## AICDA (Single-stranded DNA cytosine deaminase), Homo sapiens [Q9GZX7]

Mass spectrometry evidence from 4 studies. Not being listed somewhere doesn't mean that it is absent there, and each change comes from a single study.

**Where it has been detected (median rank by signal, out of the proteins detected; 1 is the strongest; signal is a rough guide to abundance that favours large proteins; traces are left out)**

* OCI-Ly1 cells — no. 3700 of 7900 (1 study)
* Ramos cells — no. 3700 of 6600 (1 study)
* RC-K8 cells — no. 4800 of 7800 (1 study)

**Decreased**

* EZH2 inhibitor vs DMSO [human OCI-Ly18 diffuse large B cell lymphoma cells]: 2.8× (n=4)
* DOT1L inhibitor plus EZH2 inhibitor vs DMSO [human OCI-Ly18 diffuse large B cell lymphoma cells]: 5× (n=4)
* DOT1L inhibitor plus EZH2 inhibitor vs DMSO [human OCI-Ly8 diffuse large B cell lymphoma cells]: 1.6× (n=4)
* ZNF217 knockout vs wild type [human RC-K8 lymphoma cell clones]: 3.1× (n=4)